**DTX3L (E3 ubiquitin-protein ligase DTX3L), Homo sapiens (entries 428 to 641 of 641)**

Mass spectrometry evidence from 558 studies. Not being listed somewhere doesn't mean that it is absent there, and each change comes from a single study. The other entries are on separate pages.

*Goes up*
RS-35d (20 µM, 24 h) vs DMSO vehicle [human BxPC-3 pancreatic ductal adenocarcinoma cells]: 3.5-fold (n=3)
TNFa-mix vs untreated [human Caco-2 cells]: 3.3-fold (n=6)
SARS-CoV-2 infection (24 h) vs mock [human Caco-2 cells]: 1.7-fold (n=3)
SARS-CoV-2 infection (24 h) vs mock [human Calu-3 cells]: 1.3-fold (n=3)
ancestral SARS-CoV-2 (3 days) vs UV-inactivated ancestral virus [human Calu-3 lung adenocarcinoma cells]: 2.4-fold (n=3)
ancestral SARS-CoV-2 (3 days) vs not infected [human Calu-3 lung adenocarcinoma cells]: 2.5-fold (n=3)
alpha variant SARS-CoV-2 (3 days) vs not infected [human Calu-3 lung adenocarcinoma cells]: 2.4-fold (n=3)
ancestral SARS-CoV-2 (7 days) vs UV-inactivated ancestral virus [human Calu-3 lung adenocarcinoma cells]: 2.5-fold (n=3); this study has 2 more such comparisons
100 U interferon-beta vs vehicle at time point 7 [primary human CD4 T cells]: 1.7-fold (n=4)
1000 U interferon-beta vs vehicle at time point 7 [primary human CD4 T cells]: 1.6-fold (n=4)
48 h after BCR stimulation vs before stimulation [primary chronic lymphocytic leukemia B cells from peripheral blood of patients, cultured ex vivo]: 2.4-fold (n=6)
96 h after BCR stimulation vs before stimulation [primary chronic lymphocytic leukemia B cells from peripheral blood of patients, cultured ex vivo]: 2.5-fold (n=6)
colorectal cancer tumor vs adjacent normal tissue [colon tissue from colorectal cancer patients]: 2.1-fold (n=45)
inflamed Crohn's disease vs non-IBD control [colon mucosa from surgical resections of humans]: 2-fold (n=8)
interferon gamma (600 ng/ml, 48 h) vs DMSO vehicle control [colorectal cancer patient-derived organoid cells expanded in culture]: 4.3-fold (n=3)
Plasmax vs DMEM culture medium [human CRL-1620 brain cancer cells]: quantified only in Plasmax (n=3)
Plasmax vs EMEM culture medium [human CRL-1620 brain cancer cells]: quantified only in Plasmax (n=3)
embryoid body differentiation vs undifferentiated stem cells [embryoid bodies differentiated from human HS980 embryonic stem cells vs human HS980 embryonic stem cells]: 1.6-fold (n=3)
DRESS vs healthy skin [pan-cytokeratin-positive keratinocytes laser-microdissected from FFPE skin biopsies of people]: 1.9-fold (n=5)
toxic epidermal necrolysis vs healthy skin [pan-cytokeratin-positive keratinocytes laser-microdissected from FFPE skin biopsies of people]: 2.8-fold (n=5)
Barrett's esophagus vs normal esophagus [esophageal biopsies from humans]: 1.7-fold (n=5)
Sendai virus infection vs uninfected [subcellular fractions of human fibroblast cells]: 1.4-fold (n=3)
Sendai virus (6 h) vs uninfected [human fibroblast cells]: 1.4-fold (n=2)
Sendai virus (8 h) vs uninfected [human fibroblast cells]: 1.8-fold (n=2)
HSV-1 infection 36 h vs 0 h [human gingival fibroblasts cultured in vitro]: 1.5-fold (n=3)
HSV-1 infection 48 h vs 0 h [human gingival fibroblasts cultured in vitro]: 1.6-fold (n=3)
HSV-1 infection 72 h vs 0 h [human gingival fibroblasts cultured in vitro]: 1.6-fold (n=3)
YRDC knockdown vs control knockdown, both in high threonine medium [human GSC456 glioblastoma stem cells]: 1.3-fold (n=4)
IL-1β vs vehicle control [human HaCaT keratinocyte cell pellets]: 2.3-fold (n=5)
USP18 knockout vs wild type, both treated with IFN [human HAP1 cells]: 2.7-fold (n=3)
IFNγ vs untreated [human HAP1 wild-type cells]: 4.1-fold (n=3)
IFNγ vs untreated, in TAP2 knockout cells [human HAP1 TAP2 knockout cells]: 3-fold (n=3)
HCMV infection (48 h) vs mock, in wild-type cells [human HFF-1 foreskin fibroblasts]: 5.4-fold (n=4)
HCMV infection (72 h) vs mock, in wild-type cells [human HFF-1 foreskin fibroblasts]: 3.3-fold (n=4)
HCMV infection (48 h) vs mock, in ZAP knockout cells [human HFF-1 foreskin fibroblasts]: 8.6-fold (n=4)
HCMV infection (72 h) vs mock, in ZAP knockout cells [human HFF-1 foreskin fibroblasts]: 3.2-fold (n=4)
heat-inactivated MVA (18 h) vs mock-infected [human HFFF-TERT telomerase-immortalised foreskin fibroblasts]: 3.3-fold (n=2)
Torin2 (24 h) vs DMSO [human HMC3 microglial cells]: 1.9-fold (n=3)
dengue virus 2 infection vs mock, in empty-vector control cells [human Huh7.5 hepatoma cells transduced with lentivirus]: 2.4-fold (n=5)
interferon gamma vs untreated [cultured human umbilical vein endothelial cells]: 5.3-fold (n=3)
ulcer edge vs paired non-involved tissue [ileal biopsies from patients with Crohn's disease]: 1.6-fold (n=8)
induced hepatocytes vs iPSCs, both control [induced hepatocytes differentiated from human iPSCs in culture vs human induced pluripotent stem cells]: quantified only in iHep control (n=5)
day 60 vs day 5 of maturation, wild type [human iPSC-derived cardiomyocytes]: 10-fold (n=3)
day 60 vs day 5 of maturation, cTnC D65A mutant [human iPSC-derived cardiomyocytes]: 12-fold (n=3)
iPSC-derived endothelial cells (day 21) vs undifferentiated iPSCs [human iPSC-derived endothelial cells vs human induced pluripotent stem cells]: 3.1-fold (n=3)
day 17 of differentiation vs day 0 [human induced pluripotent stem cells differentiated into keratinocytes in culture]: 12-fold (n=5)
passage 0 vs day 17 of differentiation [human induced pluripotent stem cells differentiated into keratinocytes in culture]: 2.4-fold (n=5)
IFNγ plus LPS (48 h) vs untreated [macrophages differentiated from human induced pluripotent stem cells]: 4.1-fold (n=3)
day 11 of differentiation vs day 0 iPSCs [human Ff-I01 iPSCs differentiated into hepatocyte-like cells in 2D culture]: 1.6-fold (n=3)
day 13 of differentiation vs day 0 iPSCs [human Ff-I01 iPSCs differentiated into hepatocyte-like cells in 2D culture]: 2.5-fold (n=3)
day 17 of differentiation vs day 0 iPSCs [human Ff-I01 iPSCs differentiated into hepatocyte-like cells in 2D culture]: 10-fold (n=2)
day 21 of differentiation vs day 0 iPSCs [human Ff-I01 iPSCs differentiated into hepatocyte-like cells in 2D culture]: 18-fold (n=3)
apical-out suspension culture vs Matrigel culture, both in differentiation medium for 6 days [human jejunal enteroids derived from adult stem cells]: 1.9-fold (n=4)
CTL019 CAR-T cells (3 days) vs no CAR-T cells, non-targeting control [human JeKo-1 mantle cell lymphoma cells with CRISPR activation]: 1.8-fold (n=3)
differentiation day 2 (48 h) vs proliferating myoblasts (day -1) [immortalized human KM155C25 skeletal muscle satellite cells]: 1.4-fold (n=3)
differentiation day 3 (72 h) vs proliferating myoblasts (day -1) [immortalized human KM155C25 skeletal muscle satellite cells]: 1.9-fold (n=3)
differentiation day 4 (96 h) vs proliferating myoblasts (day -1) [immortalized human KM155C25 skeletal muscle satellite cells]: 2.6-fold (n=3)
interferon gamma vs untreated [cultured human lung endothelial cells]: 4.8-fold (n=3)
co-culture with neural progenitor cells vs spheroids alone [human MCF-7 breast cancer cells FACS-sorted from 3D spheroids]: 1.3-fold (n=4)
CDS2 knockout vs control sgRNA [human MCF7 breast cancer cells]: 3.1-fold (n=4)
tamoxifen-resistant (TAMR) vs parental, both serum-starved and unstimulated [human MCF7 breast cancer cells]: 1.7-fold (n=3)
IFNγ (250 U/ml, 48 h) vs untreated [human MD55A3 melanoma cells]: 21-fold (n=2)
palbociclib (7 days) vs DMSO, in serum-containing medium [human MDA-MB-231 breast cancer cells]: 1.5-fold (n=2)
radioresistant vs parental (radiosensitive) [human MDA-MB-231 triple-negative breast cancer cells]: 2-fold (n=3)
cytokine treatment vs untreated [human melanoma cells (total cell lysate)]: 4.3-fold (n=3)
pomalidomide (24 h) vs DMSO [human MM.1S multiple myeloma cells]: 2-fold (n=2)
YKL-06-102 (24 h) vs DMSO [human MM.1S multiple myeloma cells]: 1.5-fold (n=2)
M1 polarization (LPS + IFN-gamma) vs M2 polarization (IL-4 + IL-13) [in vitro polarized macrophages derived from blood monocytes of healthy donors]: 1.7-fold (n=3)
Zika virus Pf13 (48 h) vs mock-infected [human primary myoblasts from quadriceps muscle]: quantified only in Pf13 48 h (n=3)
SARS-CoV-2 infection (72 h) vs mock infection [primary human nasal epithelial cells differentiated at air-liquid interface]: 1.5-fold (n=6)
ALKAL2 (24 h) vs untreated [human NB1 neuroblastoma cells]: 1.7-fold (n=2)
IFN-γ (24 h) vs no IFN-γ, both with negative control siRNA [human NCI-H1944 lung adenocarcinoma cells]: 1.4-fold (n=3)
IFN-γ (48 h) vs no IFN-γ, both with negative control siRNA [human NCI-H1944 lung adenocarcinoma cells]: 1.6-fold (n=3)
IFN-γ (24 h) vs no IFN-γ, both with PTP4A1 siRNA [human NCI-H1944 lung adenocarcinoma cells]: 1.5-fold (n=3)
IFN-γ (48 h) vs no IFN-γ, both with PTP4A1 siRNA [human NCI-H1944 lung adenocarcinoma cells]: 1.5-fold (n=3)
HPV8 E7 expression vs empty vector [human N/TERT keratinocytes grown on fibronectin-coated dishes for 96 h]: 1.6-fold (n=6)
DOT1L inhibitor plus EZH2 inhibitor vs DMSO [human OCI-Ly18 diffuse large B cell lymphoma cells]: 2.2-fold (n=4)
sotorasib (3 days) vs DMSO [human pancreatic ductal adenocarcinoma cells]: 1.6-fold (n=3)
day 59 duct-like organoids vs day 13 pancreatic progenitors [pancreatic cells differentiated in vitro from human embryonic stem cell line HUES8]: 3.5-fold (n=3)
500 nM brequinar (7 days) vs DMSO [human PaTu-8902 pancreatic cancer cells]: 2-fold (n=3)
PC3 prostate cancer cells vs benign RWPE-1 cells, both in MEM [human PC3 prostate cancer cells vs human RWPE-1 benign prostate epithelial cells]: 2.2-fold (n=3)
48 h after enzymatic dissociation vs undissociated monolayer [human induced pluripotent stem cell-derived retinal pigment epithelium monolayers]: 1.6-fold (n=3)
palbociclib alone (enlarged) vs palbociclib plus Torin1 for 6 days [human RPE1 cells arrested in G1 with palbociclib]: 1.4-fold (n=3)
rosiglitazone vs DMSO (8 days) [in vitro differentiated human SGBS adipocytes]: 2.1-fold (n=3)
10 µM TCBPA vs DMSO (8 days) [in vitro differentiated human SGBS adipocytes]: 1.6-fold (n=4)
differentiation for 10 days vs undifferentiated, wild type [human SH-SY5Y neuroblastoma cells]: 2.6-fold (n=3)
7 days after wounding vs 1 day after wounding [full-thickness skin biopsies from leg wounds of healthy older adults]: 1.3-fold (n=14)
500 nM decitabine vs untreated [human SKOV3-IP1 ovarian cancer cells]: 3.4-fold (n=3)
IFNγ priming vs no priming, both infected with EPEC-0 for 2 h [human SNU-C5 colorectal cancer cells]: 4.2-fold (n=2)
IFNγ priming vs no priming, both infected with EPEC-1 for 2 h [human SNU-C5 colorectal cancer cells]: 4.2-fold (n=2)
Semliki Forest virus infection vs mock [human THP-1 cells]: 1.8-fold (n=4)
interferon alpha (10 ng/mL, 16 h) vs untreated [human THP-1 monocytic cells]: 3-fold (n=3)
LPS (100 ng/ml, 8 h) vs unstimulated [PMA-differentiated human THP-1 cells expressing dCas9-KRAB (CRISPRi)]: 3.2-fold (n=6)
40 nM bis-HTE-dd-cGAMP for 18 h vs untreated [human THP-1 monocytic cells]: 4.5-fold (n=4)
LPS + IFNγ (48 h) vs PBS control [PMA-differentiated human THP-1 macrophages]: 7.1-fold (n=4)
M1-like polarization (IFN-gamma + LPS) vs M0 macrophages [PMA-differentiated human THP-1 macrophages]: 2.8-fold (n=3)
tRNALeu(TAA) transfection vs no tRNA, both with 100 nM camptothecin [human TOV-112D ovarian cancer cells treated with transfection reagent]: 5-fold (n=3)
2% DMSO vs N2B27 medium without DMSO [human naive pluripotent stem cells differentiated in 2D culture toward trophectoderm]: 2.1-fold
BAP1 overexpression vs control [trophoblast organoids derived from human trophoblast stem cells]: 3.5-fold (n=3)
HPF1 wild type vs HPF1 E284A re-expression, both HPF1 knockout with 20 min H2O2 [chromatin fraction of human U2OS HPF1 knockout cells]: 2.3-fold (n=4)
H2O2 (5 min) vs untreated [chromatin fraction of human U2OS cells]: 1.7-fold (n=4)
IFN-γ (24 h) vs untreated control at 24 h [human U-2 OS osteosarcoma cells]: 17-fold (n=3)
laminar vs oscillatory shear stress [human umbilical vein endothelial cells (HUVEC) cultured under flow or static conditions]: 2-fold (n=4)
aging vs control [human WI-38 fibroblast cells]: 1.9-fold

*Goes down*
22Rv1 prostate cancer cells vs benign RWPE-1 cells, both in MEM [human 22Rv1 prostate cancer cells vs human RWPE-1 benign prostate epithelial cells]: 1.6-fold (n=3)
riboflavin-deficient vs 1 µM riboflavin medium, 144 h [human A375 melanoma cells]: 1.8-fold (n=5)
3D culture vs 2D culture [human C3A hepatocellular carcinoma cells]: 2.2-fold (n=3)
24 h after BCR stimulation vs before stimulation [primary chronic lymphocytic leukemia B cells from peripheral blood of patients, cultured ex vivo]: 1.7-fold (n=6)
omipalisib vs DMSO [CT5-3hTERT cancer-associated fibroblast spheroids]: 1.6-fold (n=3)
covalent PIN1 inhibitor CL41 vs DMSO [cultured human cells]: 1.5-fold (n=2)
embryoid bodies vs iPSCs [embryoid bodies differentiated from human hi12 iPSCs vs human hi12 induced pluripotent stem cells]: 3.1-fold (n=3)
embryoid body differentiation vs undifferentiated stem cells [embryoid bodies differentiated from human H9 embryonic stem cells vs human H9 embryonic stem cells]: 1.9-fold (n=3)
orthochromatic stage vs polychromatophilic stage [FACS-sorted erythroid cells from in vitro differentiation of human CD34+ hematopoietic stem and progenitor cells]: 1.6-fold (n=4)
E326K GCase overexpression vs empty vector [human Flp-In T-REx HEK293 cells inducibly expressing V5-FLAG-tagged GCase or empty vector]: 1.9-fold (n=2)
L444P GCase overexpression vs empty vector [human Flp-In T-REx HEK293 cells inducibly expressing V5-FLAG-tagged GCase or empty vector]: 1.7-fold (n=2)
14 days on 3D PDMS scaffolds vs day 0 [CD34-positive hematopoietic stem cells from mobilized peripheral blood of healthy donors, expanded in vitro]: 1.7-fold (n=4)
vaccinia virus 12 h vs 18 h mock [human HFFF-TERT fibroblasts]: 1.4-fold (n=3)
vaccinia virus 18 h vs 18 h mock [human HFFF-TERT fibroblasts]: 1.4-fold (n=3)
narciclasine (24 h) vs DMSO [human HMC3 microglial cells]: 2.3-fold (n=3)
NCGC-6782 (1 µM, 24 h) vs DMSO [human HT-1080 cells]: 1.5-fold (n=4)
PSTK knockout vs wild type, both treated with BSO [human HT-1080 cells]: 2.2-fold (n=5)
Inflachromene (5 days) vs untreated [proliferative early-passage human IMR90 lung fibroblasts]: 1.7-fold (n=3)
iPSC 201B7 vs parental dermal fibroblasts [human induced pluripotent stem cells 201B7 vs human dermal fibroblasts HDF1388 in culture]: 40-fold (n=3)
C646 (20 µM) vs DMSO [human Jurkat T cells]: quantified only in DMSO (n=3)
chronic BRAF-inhibitor resistant vs parental, both DMSO-treated [human K029A melanoma cells]: 1.3-fold (n=3)
M2a vs M1 polarization, both in 2D culture [human macrophages cultured on type I collagen]: 3.6-fold (n=2)
long-term estrogen-deprived (LTED) vs parental, both serum-starved and unstimulated [human MCF7 breast cancer cells]: 3.9-fold (n=3)
long-term estrogen deprivation vs parental regular medium [human MCF7 breast cancer cells]: 4.7-fold (n=3)
WEHI-092 (10 µM, 24 h) vs DMSO [human MDA-MB-231 breast cancer cells]: 1.6-fold (n=5)
WEHI-092 (6 h) vs DMSO [human MDA-MB-231 breast cancer cells]: 2.5-fold (n=5)
WEHI-092 (24 h) vs DMSO [human MDA-MB-231 breast cancer cells]: 1.6-fold (n=5)
FT709 (10 µM, 24 h) vs DMSO [human MiaPaCa-2 pancreatic cancer cells]: 1.6-fold (n=6)
WEHI-092 (10 µM, 24 h) vs DMSO [human MiaPaCa-2 pancreatic cancer cells]: 2-fold (n=5)
E14 (1 µM, 18 h) vs DMSO [human MM.1S multiple myeloma cells]: 2.5-fold (n=4)
M2a (M-CSF, then IL-4 and IL-13) vs M1 (GM-CSF, then LPS and IFN-γ) [primary human monocyte-derived macrophages differentiated in vitro from blood CD14+ monocytes]: 5.2-fold (n=4)
ALKAL2 with lorlatinib vs ALKAL2 alone, 24 h [human NB1 neuroblastoma cells]: 1.5-fold (n=2)
3 nM carfilzomib (16 h) vs DMSO [human OPM2 multiple myeloma cells]: 1.4-fold (n=3)
compound T (48 h) vs DMSO [human PC3 cells]: 1.7-fold (n=3)
day 3 vs day 0 of neuronal induction, 3D culture [human ReNcell neural stem cells differentiated into neurons]: 1.5-fold (n=2)
day 8 vs day 0 of neuronal induction, 3D culture [human ReNcell neural stem cells differentiated into neurons]: 1.4-fold (n=2)
day 18 vs day 0 of neuronal induction, 3D culture [human ReNcell neural stem cells differentiated into neurons]: 1.6-fold (n=2)
KSFM vs MEM culture medium in RWPE-1 cells [human RWPE-1 benign prostate epithelial cells]: 2.2-fold (n=3)
hypoxia vs normoxia, both at pH 6.4 [human SW1222 colorectal cancer cells]: 1.7-fold (n=3)
chronic vs acute stimulation at day 8 [in vitro stimulated primary human T cells]: 4.1-fold (n=3)
10 µM ALGERNON (72 h) vs untreated [human U251 glioblastoma cells]: 1.6-fold (n=3)
CPSF6 knockdown vs non-silencing control, both at 37 °C [human U-2 OS osteosarcoma cells]: 1.9-fold (n=4)
CPSF6 knockdown vs non-silencing control, both at 32 °C [human U-2 OS osteosarcoma cells]: 1.9-fold (n=4)
CPSF6 knockdown vs non-silencing control, both at 39 °C [human U-2 OS osteosarcoma cells]: 1.6-fold (n=4)
olaparib vs DMSO, both ARH3 knockout with 90 min H2O2 [chromatin fraction of human U2OS ARH3 knockout cells]: 2.6-fold (n=4)
oscillatory shear stress vs static [human umbilical vein endothelial cells (HUVEC) cultured under flow or static conditions]: 1.9-fold (n=4)
TBXT-inhibiting DARPin D4 vs control DARPin E3_5, both with non-targeting sgRNA [human UM-Chor1 chordoma cells expressing Cas9]: 1.9-fold (n=3)
TBXT-inhibiting DARPin D4 vs control DARPin E3_5, both with IGFBP3 knockout [human UM-Chor1 chordoma cells expressing Cas9]: 1.9-fold (n=3)

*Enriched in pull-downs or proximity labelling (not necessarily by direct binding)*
anti-PP1 pull-down vs control IgG, mock-infected, 96 h [co-immunoprecipitates from human foreskin fibroblasts (HFF)]: quantified only in PP1 mock 96 h (n=3)
Myc-DTX3L pull-down vs empty vector [anti-Myc pull-downs from human HEK293 cells]: quantified only in DTX3L (n=3)
POU5F1B-HA pull-down vs GFP control [anti-HA pull-downs from human HT29 colorectal cancer cells with doxycycline-induced transgene]: 3.4-fold (n=3)
BirA*-KRasG12V pull-down vs BirA* alone, cells on plastic dishes [streptavidin pull-downs from a human pancreatic cell line (KP4, Suit-2 or h6c7) expressing BirA* constructs]: quantified only in KRas plastic (n=3)
TurboID-TRIM52 pull-down vs TurboID-EGFP pull-down, both with epoxomicin [streptavidin pull-downs of biotinylated proteins from human RKO cells expressing TurboID-TRIM52 vs streptavidin pull-downs of biotinylated proteins from human RKO cells expressing TurboID-EGFP]: 4.3-fold (n=3)
ORF57::mCherry pull-down vs mCherry alone, both with 300 µM sodium arsenite for 90 min [anti-RFP pull-downs from human SH-SY5Y cells expressing ORF57::mCherry vs anti-RFP pull-downs from human SH-SY5Y cells expressing mCherry]: 2.2-fold (n=4)
poly(I:C) vs poly(C) [nucleic acid affinity pull-downs from lysates of human THP-1 cells]: 4.4-fold (n=4)
CDK11 pull-down vs rabbit IgG, DMSO-treated cells [pull-downs from nuclear and chromatin lysates of human THP-1 cells]: quantified only in CDK11 DMSO (n=3)
CDK11 pull-down vs rabbit IgG, OTS964-treated cells [pull-downs from nuclear and chromatin lysates of human THP-1 cells]: quantified only in CDK11 OTS964 (n=3)
RNF4-TULIP2 pull-down vs RNF4-TULIP2-ΔGG pull-down [Ni-NTA pull-downs of RNF4-TULIP2 constructs from human U2OS cells]: 140-fold (n=2)
YFP-PML pull-down vs wild-type control pull-down, both untreated [anti-GFP nanobody pull-downs from nuclear extracts of human U2OS cells]: 3.5-fold (n=4)
YFP-PML pull-down vs wild-type control pull-down, both treated with 1 uM arsenic for 2 h [anti-GFP nanobody pull-downs from nuclear extracts of human U2OS cells]: 2.8-fold (n=4)
G3BP1-APEX vs NES-APEX pull-down, both with DMSO and arsenate stress [streptavidin pull-downs of APEX-biotinylated proteins from tetracycline-induced human U2OS cells under sodium arsenate stress]: 2.4-fold (n=3)
G3BP1-APEX vs NES-APEX pull-down, both with QUMA-1 and arsenate stress [streptavidin pull-downs of APEX-biotinylated proteins from tetracycline-induced human U2OS cells under sodium arsenate stress]: 2.6-fold (n=4)
MX2-TurboID fusion vs TurboID released from MX2 (T2A control), both infected with HSV-1 [streptavidin pull-downs of biotinylated proteins from human U87-MG cells expressing doxycycline-induced MX2 constructs with TurboID]: 4.4-fold (n=4)

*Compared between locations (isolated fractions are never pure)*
fibroblasts vs iPSCs [Homo sapiens]: 3.6-fold higher (n=3)
foreskin fibroblasts vs HS980 embryonic stem cells [Homo sapiens]: 1.6-fold higher (n=3)
plasma membrane vs crude membrane in HBMEC/ciB cells [Homo sapiens HBMEC/ciB cells]: 1.5-fold lower (n=3)
HBMEC/ciB vs hCMEC/D3 plasma membrane [Homo sapiens plasma membrane]: 5.1-fold higher (n=3)
hepatic stellate cells vs hepatocytes [Homo sapiens]: 9.9-fold lower (n=3)
HepG2 cells vs PH5CH hepatocytes [Homo sapiens]: 3.2-fold lower (n=3)
HT-29 cells vs iPSCs [Homo sapiens]: 3.6-fold higher (n=3)
HUVECs vs iPSCs [Homo sapiens]: 41-fold higher (n=3)
KURAMOCHI vs NIHOVCAR3 cells [Homo sapiens]: 2.3-fold lower (n=6)
liver sinusoidal endothelial cells vs hepatocytes [Homo sapiens]: 8-fold lower (n=3)
stroma vs tumor epithelium [Homo sapiens]: 1.6-fold lower (n=15)
fibroblast-like synoviocytes vs mesenchymal stromal cells [Homo sapiens]: 3.4-fold higher (n=5)
whole adipose tissue vs stromal vascular fraction [Homo sapiens]: 1.9-fold higher (n=7)

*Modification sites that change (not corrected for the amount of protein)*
K17 GlyGly(K) remnant of ubiquitin and ISG15 conjugation (Q8TDB6): ISG15 knockdown vs control [lipid droplets isolated from oleic acid-treated, Mycobacterium tuberculosis-infected human THP-1 macrophages]: quantified only in Control (n=3)
K253 acetylation (Q8TDB6): HDAC3 knockout with catalytically inactive HDAC3 vs wild type [human HAP1 cells]: 1.3-fold lower (n=3)
K259 GlyGly(K) remnant of ubiquitin and ISG15 conjugation (Q8TDB6): ISG15 knockdown vs control [lipid droplets isolated from oleic acid-treated, Mycobacterium tuberculosis-infected human THP-1 macrophages]: 2.3-fold lower (n=3)
K503 GlyGly(K) remnant of ubiquitin and ISG15 conjugation (Q8TDB6): ISG15 knockdown vs control [lipid droplets isolated from oleic acid-treated, Mycobacterium tuberculosis-infected human THP-1 macrophages]: 2.6-fold lower (n=3)
S202 phosphorylation (Q8TDB6): 30 min anti-IgM stimulation vs unstimulated, both with DMSO solvent [human BL-2 Burkitt lymphoma cells]: 2.4-fold higher (n=2)
S202 phosphorylation (Q8TDB6): 10% serum (10 min) vs untreated [human cardiac myocytes (HCM) in culture]: 1.6-fold higher (n=4)
S202 phosphorylation (Q8TDB6): 10% serum (10 min) vs untreated [human DLD-1 cells]: 2-fold higher (n=4)
S202 phosphorylation (Q8TDB6): hydrocortisone (2.75 µM, 48 h) vs vehicle [human H1944 lung adenocarcinoma cells grown after hormone deprivation]: 3-fold lower (n=3)
S202 phosphorylation (Q8TDB6): erdafitinib-resistant vs parental [human JMSU1 bladder cancer cells]: 3.7-fold higher (n=3)
S202 phosphorylation (Q8TDB6): cisplatin for 24 h vs untreated, V5 control cells [human OVCAR5 ovarian cancer cells]: 2.3-fold lower (n=4)
S202 phosphorylation (Q8TDB6): cisplatin for 24 h vs untreated, V5-CT45 cells [human OVCAR5 ovarian cancer cells]: 1.9-fold lower (n=4)
S202 phosphorylation (Q8TDB6): kinase-dead DYRK1A(K188R)-SFB vs wild-type DYRK1A-SFB overexpression [human RPE-1 retinal pigment epithelial cells]: 1.3-fold lower (n=4)
S202 phosphorylation (Q8TDB6): SCF (8 min) vs untreated [human skin-derived mast cells cultured from skin]: 4.1-fold higher (n=3)
S202 phosphorylation (Q8TDB6): SCF (30 min) vs untreated [human skin-derived mast cells cultured from skin]: 6.5-fold higher (n=3)
S202 phosphorylation (Q8TDB6): SCF (8 min) vs untreated [human skin-derived mast cells cultured from foreskin tissue]: 4.1-fold higher (n=3)
S202 phosphorylation (Q8TDB6): SCF (30 min) vs untreated [human skin-derived mast cells cultured from foreskin tissue]: 6.5-fold higher (n=3)
S212 phosphorylation (Q8TDB6): vvDD-IL2 vaccinia virus infection vs mock [human PANC-1 pancreatic carcinoma cells]: 3.9-fold higher (n=4)
S221 phosphorylation (Q8TDB6): activation for 6 h vs unstimulated [human Jurkat T cells]: 1.8-fold higher (n=3)
S221 phosphorylation (Q8TDB6): cisplatin for 24 h vs untreated, V5-CT45 cells [human OVCAR5 ovarian cancer cells]: 1.7-fold lower (n=4)
S221 phosphorylation (Q8TDB6): 10 µM ALGERNON (72 h) vs untreated [human U251 glioblastoma cells]: 1.8-fold lower (n=4)
S3 phosphorylation (Q8TDB6): MRTX1257 (24 h) vs DMSO [human MIA PaCa-2 pancreatic cancer cells]: 1.4-fold lower (n=4)
S532 phosphorylation (Q8TDB6): long-term oestrogen deprivation (LTED) vs estradiol-supplemented wild type [human MCF7 breast cancer cells]: 7.5-fold lower (n=3)
S532 phosphorylation (Q8TDB6): long-term estrogen-deprived (LTED) vs parental, both serum-starved and unstimulated [human MCF7 breast cancer cells]: 6.9-fold lower (n=3)
S532 phosphorylation (Q8TDB6): M2a (M-CSF, then IL-4 and IL-13) vs M1 (GM-CSF, then LPS and IFN-γ) [primary human monocyte-derived macrophages differentiated in vitro from blood CD14+ monocytes]: 3.6-fold lower (n=4)
S532 phosphorylation (Q8TDB6): differentiated adipocytes (solvent) vs preadipocytes [differentiated human SGBS adipocytes at day 12 vs human SGBS preadipocytes]: 2-fold higher (n=4)
S532 phosphorylation (Q8TDB6): 10 µM ALGERNON (72 h) vs untreated [human U251 glioblastoma cells]: 1.7-fold lower (n=4)
S539 phosphorylation (Q8TDB6): cisplatin for 24 h vs untreated, V5 control cells [human OVCAR5 ovarian cancer cells]: 2.9-fold lower (n=4)
S539 phosphorylation (Q8TDB6): cisplatin for 24 h vs untreated, V5-CT45 cells [human OVCAR5 ovarian cancer cells]: 3.1-fold lower (n=4)
S539 phosphorylation (Q8TDB6): 10 µM L41 (72 h) vs untreated [human U251 glioblastoma cells]: 1.6-fold lower (n=4)
S545 phosphorylation (Q8TDB6): 10% serum (10 min) vs untreated [human HaCaT cells]: 22-fold higher (n=4)
S9 phosphorylation (Q8TDB6): long-term estrogen-deprived (LTED) vs parental, both serum-starved and unstimulated [human MCF7 breast cancer cells]: 7.9-fold lower (n=3)
S9 phosphorylation (Q8TDB6): long-term estrogen-deprived (LTED) cells in their own estrogen-free medium vs parental cells in normal medium [human MCF7 breast cancer cells]: 8.4-fold lower (n=3)
S9 phosphorylation (Q8TDB6): vvDD-IL2 vaccinia virus infection vs mock [human PANC-1 pancreatic carcinoma cells]: 1.4-fold higher (n=4)
S9 phosphorylation (Q8TDB6): 10 µM ALGERNON (72 h) vs untreated [human U251 glioblastoma cells]: 1.7-fold lower (n=4)